Centromere protein R (CENPR), Gallus gallus

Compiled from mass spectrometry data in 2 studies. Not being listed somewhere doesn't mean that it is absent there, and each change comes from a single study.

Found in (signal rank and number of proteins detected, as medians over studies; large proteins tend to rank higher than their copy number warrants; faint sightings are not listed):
DT40 cells — no. 3100 of 6100 (1 study)

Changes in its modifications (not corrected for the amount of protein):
S21 phosphorylation (Q1T763): chicken embryos (blastoderm); 4 h incubation at 37.8 °C vs diapause: 1.3x lower (n=3)
S33 phosphorylation (Q1T763): chicken embryos (blastoderm); 4 h incubation at 37.8 °C vs diapause: 1.4x lower (n=3)
S33+S45+S46 phosphorylation (Q1T763): chicken embryos (blastoderm); 4 h incubation at 37.8 °C vs diapause: 1.4x lower (n=3)